== Protein abundance in Zymomonas mobilis ZM4 grown anaerobically in glucose minimal medium without added alcohol (1 to 358 of 1432) ==

Zymomonas mobilis ZM4, an ethanol-producing bacterium that ferments glucose through the Entner–Doudoroff pathway, was grown anaerobically in glucose minimal medium. These cultures were the untreated reference for an experiment testing tolerance to added ethanol.

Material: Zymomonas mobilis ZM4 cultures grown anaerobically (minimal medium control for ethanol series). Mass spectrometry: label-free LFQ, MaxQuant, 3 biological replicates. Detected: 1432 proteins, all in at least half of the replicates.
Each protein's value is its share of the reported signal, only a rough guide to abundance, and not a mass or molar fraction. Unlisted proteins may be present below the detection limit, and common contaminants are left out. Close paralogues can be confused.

rank,gene_or_accession,accession,protein_name,share (%)
1,gap,P09316,Glyceraldehyde-3-phosphate dehydrogenase,3.4
2,ZMO0152,ZMO0152,Pyruvate kinase,3.3
3,tuf,Q5NQ65,Elongation factor Tu,3.2
4,pdc,P06672,Pyruvate decarboxylase,2.9
5,groEL,P48220,Chaperonin GroEL,2.9
6,pgk,P09404,Phosphoglycerate kinase,1.7
7,fusA,Q5NQ66,Elongation factor G,1.6
8,eno,P33675,Enolase,1.4
9,edd,P21909,Phosphogluconate dehydratase,1.2
10,ZMO1000,ZMO1000,,1.2
11,dnaK,Q5NPS6,Chaperone protein DnaK,1.2
12,ZMO1798,ZMO1798,30S ribosomal protein S1,1.2
13,adhB,P0DJA2,Alcohol dehydrogenase 2,1.1
14,atpD,Q5NQY9,ATP synthase subunit beta,1.1
15,gpmA,P30798,"2,3-bisphosphoglycerate-dependent phosphoglycerate mutase",1.1
16,ZMO0493,ZMO0493,Glutamine synthetase,1
17,rplL,Q5NPK7,Large ribosomal subunit protein bL12,1
18,zwf,P21907,Glucose-6-phosphate 1-dehydrogenase,0.95
19,eda,Q00384,2-dehydro-3-deoxy-phosphogluconate aldolase,0.91
20,rpsB,Q9X5E7,Small ribosomal subunit protein uS2,0.9
21,gfo,Q07982,Glucose--fructose oxidoreductase,0.87
22,ZMO1354,ZMO1354,OmpA/MotB domain protein,0.87
23,rpoC,Q5NPK4,DNA-directed RNA polymerase subunit beta',0.81
24,rpsD,Q9Z5U7,Small ribosomal subunit protein uS4,0.81
25,tig,Q5NNZ0,Trigger factor,0.8
26,rpoB,Q5NPK5,DNA-directed RNA polymerase subunit beta,0.79
27,rplB,Q5NQ61,Large ribosomal subunit protein uL2,0.71
28,ZMO1117,ZMO1117,Glutamate synthase [NADPH] large chain,0.69
29,rplY,Q5NL76,Large ribosomal subunit protein bL25,0.67
30,rpsG,Q5NQ67,Small ribosomal subunit protein uS7,0.67
31,rplD,Q5NQ63,Large ribosomal subunit protein uL4,0.65
32,rplI,Q5NN59,Large ribosomal subunit protein bL9,0.65
33,rpsC,Q5NQ59,Small ribosomal subunit protein uS3,0.65
34,rpsE,Q5NQ48,Small ribosomal subunit protein uS5,0.64
35,ZMO0883,ZMO0883,,0.64
36,atpA,Q5NQZ1,ATP synthase subunit alpha,0.62
37,glk,P21908,Glucokinase,0.62
38,rplA,Q5NPL0,Large ribosomal subunit protein uL1,0.6
39,ilvC,Q9X5F8,Ketol-acid reductoisomerase (NADP(+)),0.59
40,rplF,Q5NQ50,Large ribosomal subunit protein uL6,0.58
41,rplC,Q5NQ64,Large ribosomal subunit protein uL3,0.54
42,groES,P48229,Co-chaperonin GroES,0.53
43,ZMO0279,ZMO0279,Cold-shock DNA-binding domain protein,0.52
44,ZMO1321,ZMO1321,,0.51
45,tsf,Q9X5E8,Elongation factor Ts,0.48
46,metK,Q5NQV7,S-adenosylmethionine synthase,0.48
47,rpsP,Q5NNL0,Small ribosomal subunit protein bS16,0.43
48,glyA,Q5NN85,Serine hydroxymethyltransferase,0.43
49,ZMO0166,ZMO0166,,0.42
50,rplE,Q5NQ53,Large ribosomal subunit protein uL5,0.41
51,fhs,Q5NQC7,Formate--tetrahydrofolate ligase,0.4
52,rplQ,Q5NQ39,Large ribosomal subunit protein bL17,0.4
53,pnp,Q5NQ32,Polyribonucleotide nucleotidyltransferase,0.39
54,ZMO1491,ZMO1491,Outer membrane protein beta-barrel domain-containing protein,0.38
55,ZMO0884,ZMO0884,,0.38
56,rplK,Q5NPL1,Large ribosomal subunit protein uL11,0.37
57,ZMO2004,ZMO2004,,0.36
58,rpoA,Q5NQ40,DNA-directed RNA polymerase subunit alpha,0.35
59,pgi,P28718,Glucose-6-phosphate isomerase,0.35
60,rpsH,Q5NQ51,Small ribosomal subunit protein uS8,0.34
61,rplS,Q5NNK7,Large ribosomal subunit protein bL19,0.34
62,infB,Q5NQ27,Translation initiation factor IF-2,0.34
63,ZMO1109,ZMO1109,Tetratricopeptide repeat protein,0.33
64,rpsF,Q5NN61,Small ribosomal subunit protein bS6,0.32
65,ZMO1471,ZMO1471,,0.32
66,rplJ,Q5NPK9,Large ribosomal subunit protein uL10,0.31
67,rpsQ,Q5NQ56,Small ribosomal subunit protein uS17,0.31
68,ZMO2002,ZMO2002,,0.3
69,ZMO1407,ZMO1407,,0.3
70,ZMO1522,ZMO1522,TonB-dependent receptor,0.3
71,rplN,Q5NQ55,Large ribosomal subunit protein uL14,0.28
72,ZMO1891,ZMO1891,Threonine synthase,0.28
73,rpsM,Q5NQ42,Small ribosomal subunit protein uS13,0.27
74,ZMO1137,ZMO1137,Phosphoserine phosphatase,0.27
75,ZMO1685,ZMO1685,D-3-phosphoglycerate dehydrogenase,0.27
76,ZMO1490,ZMO1490,Outer membrane protein beta-barrel domain-containing protein,0.27
77,argG,Q5NNQ0,Argininosuccinate synthase,0.27
78,rplW,Q5NQ62,Large ribosomal subunit protein uL23,0.27
79,ZMO1019,ZMO1019,Deoxyhypusine synthase-like protein,0.27
80,rpmB,Q9FDL9,Large ribosomal subunit protein bL28,0.26
81,ZMO1779,ZMO1779,Antibiotic biosynthesis monooxygenase,0.26
82,rplP,Q5NQ58,Large ribosomal subunit protein uL16,0.26
83,thiC,Q5NR58,Phosphomethylpyrimidine synthase,0.25
84,rplV,Q5NQ60,Large ribosomal subunit protein uL22,0.25
85,ZMO1424,ZMO1424,,0.25
86,rplO,Q5NQ45,Large ribosomal subunit protein uL15,0.25
87,rpsK,Q5NQ41,Small ribosomal subunit protein uS11,0.24
88,frk,Q03417,Fructokinase,0.24
89,ZMO1716,ZMO1716,Biopolymer transport protein ExbB,0.24
90,ZMO1684,ZMO1684,phosphoserine transaminase,0.24
91,rplX,Q5NQ54,Large ribosomal subunit protein uL24,0.24
92,ZMO0687,ZMO0687,Thiamine pyrophosphate protein TPP binding domain protein,0.23
93,ZMO0676,ZMO0676,,0.23
94,ZMO0837,ZMO0837,,0.22
95,ZMO1034,ZMO1034,Calcium-binding EF-hand-containing protein,0.22
96,rpmE,Q5NNE1,Large ribosomal subunit protein bL31,0.22
97,ZMO0556,ZMO0556,,0.22
98,hisD,Q9RH05,Histidinol dehydrogenase,0.21
99,leuB,Q5NPQ9,3-isopropylmalate dehydrogenase,0.21
100,ZMO0874,ZMO0874,Hopanoid biosynthesis associated radical SAM protein HpnH,0.21
101,ZMO1309,ZMO1309,,0.2
102,ZMO0244,ZMO0244,Histone family protein DNA-binding protein,0.2
103,ZMO0973,ZMO0973,Hopanoid biosynthesis associated radical SAM protein HpnJ,0.2
104,alaS,Q9RNN8,Alanine--tRNA ligase,0.2
105,gnl,Q01578,Gluconolactonase,0.19
106,ZMO1116,ZMO1116,"Glutamate synthase, small subunit",0.19
107,ZMO1422,ZMO1422,Peptidase M16 domain protein,0.19
108,ahcY,Q5NR48,Adenosylhomocysteinase,0.19
109,ZMO0342,ZMO0342,Aminotransferase,0.18
110,ZMO0408,ZMO0408,,0.18
111,ZMO1694,ZMO1694,TonB-dependent receptor,0.18
112,grpE,Q5NRL4,Protein GrpE,0.18
113,ZMO1653,ZMO1653,Aspartokinase,0.17
114,rplR,Q5NQ49,Large ribosomal subunit protein uL18,0.17
115,acpP,Q5NN07,Acyl carrier protein,0.17
116,pheT,Q5NMC3,Phenylalanine--tRNA ligase beta subunit,0.17
117,ispG,Q5NR50,4-hydroxy-3-methylbut-2-en-1-yl diphosphate synthase (flavodoxin),0.17
118,ZMO0980,ZMO0980,Beta sliding clamp,0.17
119,ZMO0662,ZMO0662,Adenylosuccinate lyase,0.17
120,ZMO0611,ZMO0611,Flagellar hook protein FlgE,0.17
121,purA,Q5NLU9,Adenylosuccinate synthetase,0.17
122,ZMO1771,ZMO1771,Iron-containing alcohol dehydrogenase,0.16
123,ZMO1721,ZMO1721,Glyoxalase/bleomycin resistance protein/dioxygenase,0.16
124,ZMO0187,ZMO0187,Phospho-2-dehydro-3-deoxyheptonate aldolase,0.16
125,ZMO0543,ZMO0543,Aconitate hydratase A,0.16
126,ZMO2003,ZMO2003,,0.16
127,proS,P0DJA8,Proline--tRNA ligase,0.16
128,ZMO1147,ZMO1147,Outer membrane chaperone Skp (OmpH),0.16
129,ZMO0722,ZMO0722,Endothelin-converting enzyme 1,0.16
130,ZMO1692,ZMO1692,Enoyl-[acyl-carrier-protein] reductase [NADH],0.15
131,ZMO1107,ZMO1107,"Transcriptional regulator, AsnC family",0.15
132,atpG,Q5NQZ0,ATP synthase gamma chain,0.15
133,ZMO1996,ZMO1996,,0.15
134,leuS,Q5NMK1,Leucine--tRNA ligase,0.15
135,ZMO1478,ZMO1478,,0.15
136,ZMO0339,ZMO0339,Phosphomannomutase,0.15
137,cysI,Q5NRM2,Sulfite reductase [NADPH] hemoprotein beta-component,0.15
138,ZMO1496,ZMO1496,,0.14
139,aspS,Q5NPM1,Aspartate--tRNA(Asp/Asn) ligase,0.14
140,gatA,Q5NPF3,Glutamyl-tRNA(Gln) amidotransferase subunit A,0.14
141,clpX,Q5NNY7,ATP-dependent Clp protease ATP-binding subunit ClpX,0.13
142,ZMO0183,ZMO0183,,0.13
143,tolB,Q5NR65,Tol-Pal system protein TolB,0.13
144,ZMO0724,ZMO0724,,0.13
145,ZMO0193,ZMO0193,,0.13
146,ZMO0234,ZMO0234,Probable periplasmic serine endoprotease DegP-like,0.13
147,ZMO1570,ZMO1570,Formate acetyltransferase,0.13
148,ZMO0467,ZMO0467,Parvulin-like PPIase,0.12
149,thrS,Q5NPH1,Threonine--tRNA ligase,0.12
150,ZMO1609,ZMO1609,Uncharacterized protein,0.12
151,ileS,Q5NQQ7,Isoleucine--tRNA ligase,0.12
152,ZMO0913,ZMO0913,Branched-chain-amino-acid aminotransferase,0.12
153,ZMO1488,ZMO1488,,0.12
154,ZMO1519,ZMO1519,,0.12
155,gltX2,Q5NL22,Glutamate--tRNA ligase 2,0.12
156,ZMO1727,ZMO1727,Aminotransferase,0.12
157,ispH,Q5NP61,4-hydroxy-3-methylbut-2-enyl diphosphate reductase,0.12
158,guaA,Q5NN19,GMP synthase [glutamine-hydrolyzing],0.12
159,ZMO0994,ZMO0994,Late embryogenesis abundant protein,0.12
160,ZMO0847,ZMO0847,Carbohydrate-selective porin OprB,0.12
161,ZMO1278,ZMO1278,3-oxoacyl-[acyl-carrier-protein] synthase 2,0.12
162,ZMO1912,ZMO1912,,0.11
163,purC,Q5NNN4,Phosphoribosylaminoimidazole-succinocarboxamide synthase,0.11
164,purL,Q9REQ6,Phosphoribosylformylglycinamidine synthase subunit PurL,0.11
165,cysJ,Q5NRM1,Sulfite reductase [NADPH] flavoprotein alpha-component,0.11
166,ZMO0483,ZMO0483,Homoserine dehydrogenase,0.11
167,ZMO0027,ZMO0027,,0.11
168,aroB,Q5NPY8,3-dehydroquinate synthase,0.11
169,ZMO1557,ZMO1557,,0.11
170,ZMO1776,ZMO1776,Aminopeptidase,0.11
171,rpsT,Q9Z5V0,Small ribosomal subunit protein bS20,0.11
172,clpP,Q5NNY8,ATP-dependent Clp protease proteolytic subunit,0.11
173,gatB,Q5NPF4,Aspartyl/glutamyl-tRNA(Asn/Gln) amidotransferase subunit B,0.11
174,ZMO1593,ZMO1593,Peptidase M61 domain protein,0.11
175,ZMO1060,ZMO1060,Superoxide dismutase,0.11
176,ZMO1222,ZMO1222,3-oxoacyl-[acyl-carrier-protein] reductase,0.1
177,ZMO1717,ZMO1717,TonB family protein,0.1
178,ZMO1480,ZMO1480,Electron transfer flavoprotein subunit beta,0.1
179,ZMO0878,ZMO0878,,0.1
180,ZMO0247,ZMO0247,"Heat shock protein HslVU, ATPase subunit HslU",0.1
181,ZMO1412,ZMO1412,"Transcriptional regulator, MucR family",0.1
182,ZMO1583,ZMO1583,,0.098
183,ZMO0220,ZMO0220,Ferredoxin,0.098
184,ZMO0585,ZMO0585,,0.097
185,folD,Q5NP22,Bifunctional protein FolD,0.097
186,ZMO1757,ZMO1757,Gluconokinase,0.096
187,ZMO0843,ZMO0843,,0.096
188,ZMO1733,ZMO1733,"Transcriptional regulator, LysR family",0.096
189,ZMO0492,ZMO0492,Nitrogen regulatory protein P-II,0.095
190,ZMO1732,ZMO1732,Alkyl hydroperoxide reductase C,0.094
191,dapD,Q5NQF0,"2,3,4,5-tetrahydropyridine-2,6-dicarboxylate N-succinyltransferase",0.094
192,ZMO0376,ZMO0376,,0.094
193,ZMO0153,Q5NR77,Probable transcriptional regulatory protein ZMO0153,0.094
194,ZMO0855,ZMO0855,Polyprenyl synthetase,0.093
195,ZMO1444,ZMO1444,,0.092
196,ZMO1468,ZMO1468,Uncharacterized protein,0.092
197,ZMO0405,ZMO0405,"ATP-dependent Clp protease, ATP-binding subunit clpA",0.09
198,secA,Q5NP12,Protein translocase subunit SecA,0.09
199,ZMO0128,ZMO0128,TonB-dependent receptor,0.09
200,ZMO1223,ZMO1223,Malonyl CoA-acyl carrier protein transacylase,0.089
201,ZMO1347,ZMO1347,Aromatic amino acid beta-eliminating lyase/threonine aldolase,0.089
202,ZMO1479,ZMO1479,Electron transfer flavoprotein subunit alpha,0.089
203,thiG,Q5NPJ8,Thiazole synthase,0.088
204,infC,Q5NL80,Translation initiation factor IF-3,0.088
205,ZMO0485,ZMO0485,Acyl-CoA dehydrogenase domain protein,0.087
206,sucC,Q5NMF5,Succinate--CoA ligase [ADP-forming] subunit beta,0.087
207,rplT,Q5NMC1,Large ribosomal subunit protein bL20,0.086
208,ZMO1623,ZMO1623,,0.085
209,ZMO0748,ZMO0748,Cysteine synthase,0.085
210,rpmI,Q5NMC0,Large ribosomal subunit protein bL35,0.085
211,ZMO1344,ZMO1344,Aldo/keto reductase,0.084
212,efp,Q5NQQ2,Elongation factor P,0.084
213,ZMO1075,ZMO1075,,0.084
214,rpoZ,Q5NLR6,DNA-directed RNA polymerase subunit omega,0.083
215,frr,Q9X5F0,Ribosome-recycling factor,0.083
216,rpsR,Q5NN60,Small ribosomal subunit protein bS18,0.083
217,ZMO0120,ZMO0120,Dihydroorotate dehydrogenase,0.08
218,argH,Q9Z660,Argininosuccinate lyase,0.08
219,ZMO1148,ZMO1148,,0.079
220,pyrG,Q5NQB9,CTP synthase,0.079
221,pdhB,O66113,Pyruvate dehydrogenase E1 component subunit beta,0.078
222,adk,Q5NQ43,Adenylate kinase,0.078
223,ilvD,Q5NLJ4,Dihydroxy-acid dehydratase,0.078
224,ZMO1113,ZMO1113,FAD-dependent pyridine nucleotide-disulfide oxidoreductase,0.078
225,ZMO0318,ZMO0318,Short-chain dehydrogenase/reductase SDR,0.077
226,ZMO0692,ZMO0692,,0.077
227,ZMO0544,ZMO0544,Isocitrate dehydrogenase [NADP],0.077
228,ZMO0474,ZMO0474,,0.077
229,ZMO0090,ZMO0090,Short-chain dehydrogenase/reductase SDR,0.076
230,ZMO0704,ZMO0704,AMP-dependent synthetase and ligase,0.075
231,valS,Q5NLA8,Valine--tRNA ligase,0.075
232,ZMO1507,ZMO1507,,0.075
233,ZMO0890,ZMO0890,,0.075
234,ZMO0257,ZMO0257,"Two component transcriptional regulator, winged helix family",0.074
235,ZMO0905,ZMO0905,Periplasmic glucan biosynthesis protein MdoG,0.074
236,ZMO1955,ZMO1955,malate dehydrogenase (oxaloacetate-decarboxylating),0.074
237,ZMO1092,ZMO1092,,0.074
238,rplU,Q5NR19,Large ribosomal subunit protein bL21,0.074
239,ZMO0912,ZMO0912,DUF885 domain-containing protein,0.074
240,ZMO0409,ZMO0409,,0.073
241,ZMO1200,ZMO1200,"Sugar-phosphate isomerase, RpiB/LacA/LacB family",0.073
242,ZMO1871,ZMO1871,,0.072
243,ZMO1707,ZMO1707,,0.072
244,ZMO0169,ZMO0169,Short-chain dehydrogenase/reductase SDR,0.072
245,ZMO1345,ZMO1345,Aminopeptidase N,0.071
246,dxr,Q9X5F2,1-deoxy-D-xylulose 5-phosphate reductoisomerase,0.071
247,dapA,Q5NPL6,4-hydroxy-tetrahydrodipicolinate synthase,0.07
248,ZMO0475,ZMO0475,Riboflavin synthase,0.07
249,ZMO0857,ZMO0857,Cytoplasmic protein,0.068
250,ZMO0735,ZMO0735,Biotin carboxylase,0.068
251,ZMO0773,ZMO0773,Peptidyl-prolyl cis-trans isomerase,0.068
252,rpmA,Q5NR21,Large ribosomal subunit protein bL27,0.068
253,carA,O50235,Carbamoyl phosphate synthase small chain,0.067
254,ZMO1686,ZMO1686,tRNA synthetase class II (G H P and S),0.066
255,pheS,Q5NMC2,Phenylalanine--tRNA ligase alpha subunit,0.066
256,glmS,Q5NRH4,Glutamine--fructose-6-phosphate aminotransferase [isomerizing],0.066
257,ZMO1139,ZMO1139,Acetolactate synthase,0.066
258,rpsN,Q5NQ52,Small ribosomal subunit protein uS14,0.065
259,ZMO0004,ZMO0004,,0.065
260,leuC,Q5NRC5,3-isopropylmalate dehydratase large subunit,0.064
261,ZMO1410,ZMO1410,Bacterioferritin,0.064
262,ZMO0684,ZMO0684,"CRISPR-associated protein, Csy3 family",0.063
263,ZMO1652,ZMO1652,2-nitropropane dioxygenase NPD,0.063
264,ZMO0329,ZMO0329,Inositol-1-monophosphatase,0.063
265,ZMO1009,ZMO1009,SapC family protein,0.062
266,rpsO,Q5NQ31,Small ribosomal subunit protein uS15,0.062
267,ZMO0740,ZMO0740,CsbD family protein,0.062
268,ZMO1142,ZMO1142,Thioredoxin reductase,0.061
269,ZMO0709,ZMO0709,,0.061
270,recA,Q9X5D8,Protein RecA,0.061
271,pdxH,Q9RNP3,Pyridoxine/pyridoxamine 5'-phosphate oxidase,0.06
272,greA,O50237,Transcription elongation factor GreA,0.059
273,lepA,Q5NLP5,Elongation factor 4,0.059
274,purD,Q9FDL5,Phosphoribosylamine--glycine ligase,0.058
275,ZMO2015,ZMO2015,ComF family protein,0.058
276,ZMO1097,ZMO1097,Thioredoxin,0.057
277,ZMO1272,ZMO1272,Succinylglutamic semialdehyde dehydrogenase,0.057
278,hisC,P34037,Histidinol-phosphate aminotransferase,0.057
279,ZMO1879,ZMO1879,Delta-aminolevulinic acid dehydratase,0.056
280,ZMO1417,ZMO1417,DEAD/DEAH box helicase domain protein,0.056
281,ZMO0453,ZMO0453,,0.056
282,ZMO0671,ZMO0671,,0.056
283,ZMO0976,ZMO0976,Mutant aldo/keto reductase,0.056
284,ZMO0756,ZMO0756,TPR repeat-containing protein,0.055
285,glmU,Q5NQ83,Bifunctional protein GlmU,0.055
286,ZMO1039,ZMO1039,Ribonucleoside-diphosphate reductase,0.055
287,ZMO1544,ZMO1544,Cobaltochelatase subunit CobS,0.055
288,argJ,Q5NP13,Arginine biosynthesis bifunctional protein ArgJ,0.055
289,ZMO0176,ZMO0176,Transketolase,0.055
290,ZMO0435,ZMO0435,17 kDa surface antigen,0.054
291,ZMO1025,ZMO1025,Anaerobic ribonucleoside-triphosphate reductase,0.054
292,pdhA,O66112,Pyruvate dehydrogenase E1 component subunit alpha,0.054
293,ZMO0202,ZMO0202,Methyl-accepting chemotaxis sensory transducer,0.054
294,ZMO1715,ZMO1715,Biopolymer transport protein ExbD/TolR,0.054
295,ZMO0819,ZMO0819,UDP-glucose 6-dehydrogenase,0.053
296,ZMO1640,ZMO1640,,0.052
297,ZMO1405,ZMO1405,Response regulator receiver protein,0.052
298,ubiE,Q9X3X2,Ubiquinone/menaquinone biosynthesis C-methyltransferase UbiE,0.052
299,aroA,Q5NLJ0,3-phosphoshikimate 1-carboxyvinyltransferase,0.052
300,ZMO1767,ZMO1767,UTP--glucose-1-phosphate uridylyltransferase,0.052
301,ZMO1659,ZMO1659,,0.052
302,ZMO1140,ZMO1140,Acetolactate synthase small subunit,0.051
303,topA,Q9X3X7,DNA topoisomerase 1,0.051
304,ZMO1300,ZMO1300,Uncharacterized protein,0.051
305,ZMO0987,ZMO0987,,0.051
306,ZMO0242,ZMO0242,H+transporting two-sector ATPase delta/epsilon subunit,0.051
307,atpH,Q5NQZ2,ATP synthase subunit delta,0.051
308,murB,Q9RNM8,UDP-N-acetylenolpyruvoylglucosamine reductase,0.05
309,rpmG,Q5NQY1,Large ribosomal subunit protein bL33,0.05
310,argB,Q5NME2,Acetylglutamate kinase,0.05
311,ZMO0669,ZMO0669,,0.05
312,ZMO1135,ZMO1135,Peptidase U62 modulator of DNA gyrase,0.05
313,ZMO1415,ZMO1415,Scaffold protein Nfu/NifU,0.05
314,ZMO1184,ZMO1184,Electron transfer flavoprotein-ubiquinone oxidoreductase,0.049
315,ZMO1275,ZMO1275,Threonine dehydratase,0.049
316,serS,Q5NNV0,Serine--tRNA ligase,0.049
317,ZMO0587,ZMO0587,Orotidine 5'-phosphate decarboxylase,0.048
318,ZMO0327,ZMO0327,Sulfurtransferase,0.048
319,ZMO1508,ZMO1508,,0.048
320,ZMO0903,ZMO0903,,0.047
321,rpsU,Q5NLS3,Small ribosomal subunit protein bS21,0.047
322,ZMO0656,ZMO0656,Phosphoribosyltransferase,0.047
323,ZMO0407,ZMO0407,GcrA cell cycle regulator,0.046
324,ZMO1167,ZMO1167,Peptidase S15,0.046
325,ZMO0844,ZMO0844,Sporulation domain protein,0.046
326,ZMO0468,ZMO0468,,0.046
327,ZMO1498,ZMO1498,Histidine triad (HIT) protein,0.046
328,ZMO1542,ZMO1542,Single-stranded DNA-binding protein,0.046
329,hisA,Q5NMD5,1-(5-phosphoribosyl)-5-[(5-phosphoribosylamino)methylideneamino] imidazole-4-carboxamide isomerase,0.046
330,ZMO1133,ZMO1133,Carbonic anhydrase,0.046
331,ZMO0792,ZMO0792,Dihydroorotase,0.046
332,phoC,P14924,Acid phosphatase,0.045
333,ZMO0567,ZMO0567,,0.045
334,ZMO1348,ZMO1348,,0.044
335,ZMO1409,ZMO1409,Inositol monophosphatase,0.044
336,leuD,Q5NRC4,3-isopropylmalate dehydratase small subunit,0.044
337,ZMO1429,ZMO1429,"RND efflux system, outer membrane lipoprotein, NodT family",0.043
338,cysS,Q5NR44,Cysteine--tRNA ligase,0.043
339,ddl,Q9RNM9,D-alanine--D-alanine ligase,0.043
340,pdxJ,Q5NLS8,Pyridoxine 5'-phosphate synthase,0.043
341,ZMO1895,ZMO1895,PfkB domain protein,0.043
342,hpnC,Q5NP67,Hydroxysqualene synthase,0.043
343,purQ,Q5NMA4,Phosphoribosylformylglycinamidine synthase subunit PurQ,0.043
344,ZMO1089,ZMO1089,serine-type D-Ala-D-Ala carboxypeptidase,0.042
345,ZMO0355,ZMO0355,,0.042
346,ZMO0612,ZMO0612,Basal-body rod modification protein FlgD,0.042
347,ZMO0232,ZMO0232,"RNA methyltransferase, TrmH family, group 3",0.042
348,ZMO0491,ZMO0491,Peptidase M24,0.042
349,fabZ,Q9X5F5,3-hydroxyacyl-[acyl-carrier-protein] dehydratase FabZ,0.042
350,ZMO1439,ZMO1439,Nitrilase/cyanide hydratase and apolipoprotein N-acyltransferase,0.041
351,murA,Q5NLR2,UDP-N-acetylglucosamine 1-carboxyvinyltransferase,0.041
352,ZMO0965,ZMO0965,Efflux pump membrane protein,0.041
353,trpA,Q5NPZ7,Tryptophan synthase alpha chain,0.041
354,ZMO0734,ZMO0734,,0.041
355,ZMO1369,ZMO1369,Agmatine deiminase,0.041
356,pdhC,O66119,Dihydrolipoyllysine-residue acetyltransferase component of pyruvate dehydrogenase complex,0.041
357,proA,Q5NLX5,Gamma-glutamyl phosphate reductase,0.04
358,ZMO0127,ZMO0127,S1/P1 nuclease,0.04

The top of the list is dominated by Entner–Doudoroff and fermentation enzymes, namely glyceraldehyde-3-phosphate dehydrogenase, pyruvate kinase, pyruvate decarboxylase, phosphogluconate dehydratase, KDPG aldolase (eda) and alcohol dehydrogenase 2. Elongation factor Tu, GroEL and ribosomal proteins are also among the most abundant.